**Protein content of sucrose gradient fraction 10 from Escherichia coli K-12 membranes (1 to 285 of 1142)**

Total membrane vesicles were prepared from exponentially growing Escherichia coli K-12 MG1655 in LB and resolved on a sucrose density gradient, with fractions taken from the top downward. This fraction lies near the dense bottom of the gradient, where outer membrane vesicles collect because of their higher buoyant density.

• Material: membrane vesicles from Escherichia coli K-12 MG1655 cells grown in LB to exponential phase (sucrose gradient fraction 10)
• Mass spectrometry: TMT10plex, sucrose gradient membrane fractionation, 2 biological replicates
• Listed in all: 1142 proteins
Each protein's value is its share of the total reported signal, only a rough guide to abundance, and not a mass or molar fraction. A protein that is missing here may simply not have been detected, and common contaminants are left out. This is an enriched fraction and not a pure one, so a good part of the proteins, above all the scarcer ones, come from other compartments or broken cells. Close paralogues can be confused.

• lpp Major outer membrane lipoprotein Lpp [3.6%]
• ompA Outer membrane protein A [2.5%]
• ompC Outer membrane porin C [1.5%]
• bamA Outer membrane protein assembly factor BamA [1.4%]
• ompF Outer membrane porin F [1.4%]
• ompT Protease 7 [1.2%]
• tufA Elongation factor Tu 1 [0.8%]
• fhuA Ferrichrome outer membrane transporter/phage receptor [0.75%]
• lptD LPS-assembly protein LptD [0.71%]
• ompX Outer membrane protein X [0.66%]
• fecA Fe(3+) dicitrate transport protein FecA [0.62%]
• dps DNA protection during starvation protein [0.6%]
• tolC Outer membrane protein TolC [0.59%]
• pal Peptidoglycan-associated lipoprotein [0.53%]
• rpsB Small ribosomal subunit protein uS2 [0.51%]
• btuB Vitamin B12 transporter BtuB [0.5%]
• rpoB DNA-directed RNA polymerase subunit beta [0.46%]
• bamB Outer membrane protein assembly factor BamB [0.45%]
• rpsA Small ribosomal subunit protein bS1 [0.41%]
• glyS Glycine--tRNA ligase beta subunit [0.39%]
• tnaA Tryptophanase [0.39%]
• rpoC DNA-directed RNA polymerase subunit beta' [0.38%]
• bamC Outer membrane protein assembly factor BamC [0.35%]
• clpB Chaperone protein ClpB [0.34%]
• tsx Nucleoside-specific channel-forming protein Tsx [0.33%]
• slyB Outer membrane lipoprotein SlyB [0.32%]
• fadL Long-chain fatty acid transport protein [0.32%]
• rpsC Small ribosomal subunit protein uS3 [0.32%]
• lamB Maltoporin [0.32%]
• lptE LPS-assembly lipoprotein LptE [0.3%]
• bamD Outer membrane protein assembly factor BamD [0.3%]
• dolP Outer membrane lipoprotein DolP [0.3%]
• rplA Large ribosomal subunit protein uL1 [0.3%]
• kbp Potassium binding protein Kbp [0.3%]
• mukB Chromosome partition protein MukB [0.29%]
• infB Translation initiation factor IF-2 [0.28%]
• pqqU Pyrroloquinoline quinone transporter [0.28%]
• ydcL Uncharacterized lipoprotein YdcL [0.28%]
• lpoA Penicillin-binding protein activator LpoA [0.27%]
• rpsD Small ribosomal subunit protein uS4 [0.27%]
• rplM Large ribosomal subunit protein uL13 [0.26%]
• yajG Uncharacterized lipoprotein YajG [0.25%]
• osmE Osmotically-inducible putative lipoprotein OsmE [0.24%]
• rapA RNA polymerase-associated protein RapA [0.24%]
• rpsJ Small ribosomal subunit protein uS10 [0.24%]
• lolB Outer-membrane lipoprotein LolB [0.24%]
• rpmC Large ribosomal subunit protein uL29 [0.24%]
• gyrB DNA gyrase subunit B [0.23%]
• ybhC Putative acyl-CoA thioester hydrolase YbhC [0.23%]
• fusA Elongation factor G [0.23%]
• tamA Translocation and assembly module subunit TamA [0.21%]
• tig Trigger factor [0.21%]
• htpG Chaperone protein HtpG [0.21%]
• borD Prophage lipoprotein Bor homolog [0.2%]
• ffh Signal recognition particle protein [0.2%]
• lon Lon protease [0.2%]
• purA Adenylosuccinate synthetase [0.2%]
• nrdA Ribonucleoside-diphosphate reductase 1 subunit alpha [0.2%]
• pyrG CTP synthase [0.19%]
• rho Transcription termination factor Rho [0.19%]
• lepA Elongation factor 4 [0.19%]
• fiu Catecholate siderophore receptor Fiu [0.19%]
• rpsE Small ribosomal subunit protein uS5 [0.19%]
• aceA Isocitrate lyase [0.19%]
• rpsG Small ribosomal subunit protein uS7 [0.19%]
• ettA Energy-dependent translational throttle protein EttA [0.18%]
• rplC Large ribosomal subunit protein uL3 [0.18%]
• pnp Polyribonucleotide nucleotidyltransferase [0.18%]
• seqA Negative modulator of initiation of replication [0.18%]
• accC Biotin carboxylase [0.18%]
• purB Adenylosuccinate lyase [0.18%]
• rplT Large ribosomal subunit protein bL20 [0.18%]
• gatZ D-tagatose-1,6-bisphosphate aldolase subunit GatZ [0.18%]
• clpA ATP-dependent Clp protease ATP-binding subunit ClpA [0.18%]
• rplO Large ribosomal subunit protein uL15 [0.18%]
• rplB Large ribosomal subunit protein uL2 [0.18%]
• der GTPase Der [0.18%]
• mglA Galactose/methyl galactoside import ATP-binding protein MglA [0.18%]
• prc Tail-specific protease [0.18%]
• rpmB Large ribosomal subunit protein bL28 [0.17%]
• rplV Large ribosomal subunit protein uL22 [0.17%]
• rplD Large ribosomal subunit protein uL4 [0.17%]
• pflB Formate acetyltransferase 1 [0.17%]
• deaD ATP-dependent RNA helicase DeaD [0.17%]
• ptsI Phosphoenolpyruvate-protein phosphotransferase [0.17%]
• alaS Alanine--tRNA ligase [0.17%]
• clpX ATP-dependent Clp protease ATP-binding subunit ClpX [0.16%]
• nanC N-acetylneuraminic acid outer membrane channel protein NanC [0.16%]
• tamB Translocation and assembly module subunit TamB [0.16%]
• rpoD RNA polymerase sigma factor RpoD [0.16%]
• pta Phosphate acetyltransferase [0.16%]
• mlaA Intermembrane phospholipid transport system lipoprotein MlaA [0.16%]
• ftsZ Cell division protein FtsZ [0.16%]
• ftsY Signal recognition particle receptor FtsY [0.16%]
• nfrA Bacteriophage adsorption protein A [0.16%]
• acnB Aconitate hydratase B [0.16%]
• mreB Cell shape-determining protein MreB [0.16%]
• rplI Large ribosomal subunit protein bL9 [0.15%]
• mipA MltA-interacting protein [0.15%]
• sdaB L-serine dehydratase 2 [0.15%]
• yaiW Uncharacterized protein YaiW [0.15%]
• crp DNA-binding transcriptional dual regulator CRP [0.15%]
• eno Enolase [0.15%]
• mltA Membrane-bound lytic murein transglycosylase A [0.15%]
• glpK Glycerol kinase [0.15%]
• speA Biosynthetic arginine decarboxylase [0.15%]
• rplF Large ribosomal subunit protein uL6 [0.14%]
• cirA Colicin I receptor [0.14%]
• minD Septum site-determining protein MinD [0.14%]
• rpsM Small ribosomal subunit protein uS13 [0.14%]
• uup ATP-binding protein Uup [0.13%]
• mfd Transcription-repair-coupling factor [0.13%]
• yeaG Serine/threonine kinase YeaG [0.13%]
• rpsH Small ribosomal subunit protein uS8 [0.13%]
• recA Protein RecA [0.13%]
• skp Chaperone protein Skp [0.13%]
• pepA Cytosol aminopeptidase [0.13%]
• rcsF Outer membrane lipoprotein RcsF [0.13%]
• nirB Nitrite reductase (NADH) large subunit [0.12%]
• rpsI Small ribosomal subunit protein uS9 [0.12%]
• hldE Bifunctional protein HldE [0.12%]
• metK S-adenosylmethionine synthase [0.12%]
• thrA Bifunctional aspartokinase/homoserine dehydrogenase 1 [0.12%]
• tsf Elongation factor Ts [0.12%]
• ydgH Protein YdgH [0.12%]
• degP Periplasmic serine endoprotease DegP [0.12%]
• rplS Large ribosomal subunit protein bL19 [0.12%]
• putA Bifunctional protein PutA [0.12%]
• mltC Membrane-bound lytic murein transglycosylase C [0.11%]
• flu Antigen 43 [0.11%]
• ybiT Probable ATP-binding protein YbiT [0.11%]
• fruK 1-phosphofructokinase [0.11%]
• rplU Large ribosomal subunit protein bL21 [0.11%]
• yedD Uncharacterized lipoprotein YedD [0.11%]
• rpsO Small ribosomal subunit protein uS15 [0.11%]
• rcsB Transcriptional regulatory protein RcsB [0.11%]
• glpA Anaerobic glycerol-3-phosphate dehydrogenase subunit A [0.11%]
• yhgF Protein YhgF [0.11%]
• tdcB L-threonine dehydratase catabolic TdcB [0.11%]
• bcsC Cellulose synthase operon protein C [0.11%]
• hslU ATP-dependent protease ATPase subunit HslU [0.11%]
• rplK Large ribosomal subunit protein uL11 [0.11%]
• thrS Threonine--tRNA ligase [0.1%]
• icd Isocitrate dehydrogenase [NADP] [0.1%]
• ftsK DNA translocase FtsK [0.1%]
• parE DNA topoisomerase 4 subunit B [0.1%]
• gapA Glyceraldehyde-3-phosphate dehydrogenase A [0.1%]
• proB Glutamate 5-kinase [0.1%]
• fepA Ferrienterobactin receptor [0.099%]
• zwf Glucose-6-phosphate 1-dehydrogenase [0.097%]
• digH Glycosyl hydrolase DigH [0.097%]
• suhB Nus factor SuhB [0.097%]
• yddB Uncharacterized protein YddB [0.097%]
• ygeR Uncharacterized lipoprotein YgeR [0.096%]
• sthA Soluble pyridine nucleotide transhydrogenase [0.096%]
• blc Outer membrane lipoprotein Blc [0.096%]
• ptsP Phosphoenolpyruvate-dependent phosphotransferase system [0.094%]
• srmB ATP-dependent RNA helicase SrmB [0.094%]
• galU UTP--glucose-1-phosphate uridylyltransferase [0.093%]
• rplY Large ribosomal subunit protein bL25 [0.093%]
• rplN Large ribosomal subunit protein uL14 [0.093%]
• nlpD Murein hydrolase activator NlpD [0.093%]
• nlpE Lipoprotein NlpE [0.093%]
• asnS Asparagine--tRNA ligase [0.092%]
• emtA Endo-type membrane-bound lytic murein transglycosylase A [0.091%]
• rplQ Large ribosomal subunit protein bL17 [0.091%]
• gyrA DNA gyrase subunit A [0.09%]
• polA DNA polymerase I [0.09%]
• trxA Thioredoxin 1 [0.089%]
• pldA Phospholipase A1 [0.089%]
• proS Proline--tRNA ligase [0.089%]
• dnaJ Chaperone protein DnaJ [0.088%]
• rlpA Endolytic peptidoglycan transglycosylase RlpA [0.088%]
• loiP Metalloprotease LoiP [0.088%]
• rplP Large ribosomal subunit protein uL16 [0.088%]
• lysS Lysine--tRNA ligase [0.087%]
• gpmI 2,3-bisphosphoglycerate-independent phosphoglycerate mutase [0.087%]
• lpoB Penicillin-binding protein activator LpoB [0.087%]
• slp Outer membrane protein Slp [0.087%]
• iscS Cysteine desulfurase IscS [0.086%]
• hrpA ATP-dependent RNA helicase HrpA [0.086%]
• rnr Ribonuclease R [0.086%]
• fabG 3-oxoacyl-[acyl-carrier-protein] reductase FabG [0.084%]
• dsdA D-serine dehydratase [0.083%]
• ubiE Ubiquinone/menaquinone biosynthesis C-methyltransferase UbiE [0.083%]
• ynfB UPF0482 protein YnfB [0.083%]
• rplR Large ribosomal subunit protein uL18 [0.082%]
• pheT Phenylalanine--tRNA ligase beta subunit [0.082%]
• ppsA Phosphoenolpyruvate synthase [0.082%]
• glgA Glycogen synthase [0.082%]
• malT HTH-type transcriptional regulator MalT [0.081%]
• metG Methionine--tRNA ligase [0.081%]
• hisS Histidine--tRNA ligase [0.078%]
• ispG 4-hydroxy-3-methylbut-2-en-1-yl diphosphate synthase (flavodoxin) [0.078%]
• glmM Phosphoglucosamine mutase [0.078%]
• mdoG Glucans biosynthesis protein G [0.077%]
• guaA GMP synthase [glutamine-hydrolyzing] [0.077%]
• alaA Glutamate-pyruvate aminotransferase AlaA [0.077%]
• glyQ Glycine--tRNA ligase alpha subunit [0.076%]
• waaC Lipopolysaccharide heptosyltransferase 1 [0.076%]
• parC DNA topoisomerase 4 subunit A [0.076%]
• tonB Protein TonB [0.076%]
• dnaB Replicative DNA helicase DnaB [0.075%]
• ackA Acetate kinase [0.074%]
• asnA Aspartate--ammonia ligase [0.074%]
• yeaY Uncharacterized lipoprotein YeaY [0.073%]
• metL Bifunctional aspartokinase/homoserine dehydrogenase 2 [0.073%]
• ybjP Uncharacterized lipoprotein YbjP [0.073%]
• glgB 1,4-alpha-glucan branching enzyme GlgB [0.073%]
• rpsR Small ribosomal subunit protein bS18 [0.073%]
• mutS DNA mismatch repair protein MutS [0.072%]
• ompW Outer membrane protein W [0.072%]
• ydbK Probable pyruvate-flavodoxin oxidoreductase [0.072%]
• hslJ Heat shock protein HslJ [0.072%]
• rpsF Small ribosomal subunit protein bS6 [0.071%]
• fabI Enoyl-[acyl-carrier-protein] reductase [NADH] FabI [0.07%]
• sdaA L-serine dehydratase 1 [0.07%]
• yiaD Probable lipoprotein YiaD [0.069%]
• ompR DNA-binding dual transcriptional regulator OmpR [0.069%]
• ppc Phosphoenolpyruvate carboxylase [0.068%]
• mnmG tRNA uridine 5-carboxymethylaminomethyl modification enzyme MnmG [0.068%]
• rluC Ribosomal large subunit pseudouridine synthase C [0.068%]
• rpsN Small ribosomal subunit protein uS14 [0.068%]
• rplX Large ribosomal subunit protein uL24 [0.068%]
• rpsK Small ribosomal subunit protein uS11 [0.068%]
• rpsL Small ribosomal subunit protein uS12 [0.067%]
• fabZ 3-hydroxyacyl-[acyl-carrier-protein] dehydratase FabZ [0.066%]
• yfeY Uncharacterized protein YfeY [0.066%]
• mltB Membrane-bound lytic murein transglycosylase B [0.066%]
• rplW Large ribosomal subunit protein uL23 [0.065%]
• ileS Isoleucine--tRNA ligase [0.065%]
• ppnN Pyrimidine/purine nucleotide 5'-monophosphate nucleosidase [0.064%]
• mdh Malate dehydrogenase [0.064%]
• phoE Outer membrane porin PhoE [0.064%]
• dnaE DNA polymerase III subunit alpha [0.064%]
• carB Carbamoyl phosphate synthase large chain [0.063%]
• glmS Glutamine--fructose-6-phosphate aminotransferase [isomerizing] [0.063%]
• rlmL Ribosomal RNA large subunit methyltransferase K/L [0.063%]
• mrp Iron-sulfur cluster carrier protein [0.063%]
• rpsU Small ribosomal subunit protein bS21 [0.063%]
• galF UTP--glucose-1-phosphate uridylyltransferase [0.063%]
• valS Valine--tRNA ligase [0.063%]
• rpmA Large ribosomal subunit protein bL27 [0.063%]
• ligA DNA ligase [0.062%]
• argG Argininosuccinate synthase [0.062%]
• ybcH Uncharacterized protein YbcH [0.062%]
• hemL Glutamate-1-semialdehyde 2,1-aminomutase [0.062%]
• obgE GTPase ObgE/CgtA [0.061%]
• yheS Probable ATP-binding protein YheS [0.06%]
• nlpI Lipoprotein NlpI [0.059%]
• katG Catalase-peroxidase [0.059%]
• topA DNA topoisomerase 1 [0.059%]
• pcnB Poly(A) polymerase I [0.059%]
• uvrB UvrABC system protein B [0.059%]
• ydbH Probable phospholipid transport protein YdbH [0.059%]
• ttcA tRNA-cytidine(32) 2-sulfurtransferase [0.059%]
• dtpA Dipeptide and tripeptide permease A [0.058%]
• infC Translation initiation factor IF-3 [0.058%]
• prfC Peptide chain release factor RF3 [0.058%]
• rluB Ribosomal large subunit pseudouridine synthase B [0.058%]
• gatD Galactitol 1-phosphate 5-dehydrogenase [0.057%]
• tsaD tRNA N6-adenosine threonylcarbamoyltransferase [0.057%]
• ucpA Oxidoreductase UcpA [0.057%]
• leuS Leucine--tRNA ligase [0.057%]
• era GTPase Era [0.057%]
• rimO Ribosomal protein uS12 methylthiotransferase RimO [0.056%]
• fabA 3-hydroxydecanoyl-[acyl-carrier-protein] dehydratase [0.056%]
• murC UDP-N-acetylmuramate--L-alanine ligase [0.055%]
• yfiF Uncharacterized tRNA/rRNA methyltransferase YfiF [0.055%]
• ahpC Alkyl hydroperoxide reductase C [0.055%]
• mukF Chromosome partition protein MukF [0.055%]
• upp Uracil phosphoribosyltransferase [0.054%]
• gltB Glutamate synthase [NADPH] large chain [0.054%]
• dxs 1-deoxy-D-xylulose-5-phosphate synthase [0.054%]
• amiD N-acetylmuramoyl-L-alanine amidase AmiD [0.053%]
• dcuA C4-dicarboxylate transporter DcuA [0.053%]
• nagC DNA-binding transcriptional dual regulator NagC [0.053%]
• relA GTP pyrophosphokinase [0.053%]
• yfaZ Outer membrane protein YfaZ [0.053%]
• hsdM Type I restriction enzyme EcoKI methylase subunit [0.052%]
• gnd 6-phosphogluconate dehydrogenase, decarboxylating [0.052%]
• tolB Tol-Pal system protein TolB [0.052%]
• mlc DNA-binding transcriptional repressor Mlc [0.051%]
• ybaY Uncharacterized lipoprotein YbaY [0.051%]
• pgk Phosphoglycerate kinase [0.051%]

Outer membrane proteins lead the list, including Lpp, OmpA, porins, the Bam complex, LptD, TolC and iron-siderophore receptors. Outer membrane lipoproteins such as SlyB, DolP, LolB and YajG also appear. Ribosomal proteins and RNA polymerase subunits are present as co-sedimenting cytoplasmic material.